Title: Caenorhabditis elegans F30A10.6 – SAC domain-containing protein

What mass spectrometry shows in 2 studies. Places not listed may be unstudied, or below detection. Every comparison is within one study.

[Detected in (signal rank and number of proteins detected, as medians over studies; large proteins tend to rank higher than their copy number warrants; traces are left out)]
  whole body  rank 2300 of 5800 (2 studies, 1900 to 2700)
  L4 larva  rank 2400 of 6000 (1 study)

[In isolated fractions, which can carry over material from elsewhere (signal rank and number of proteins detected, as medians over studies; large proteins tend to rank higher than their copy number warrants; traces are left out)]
  L4 larva, mitochondria  rank 1100 of 5900 (1 study)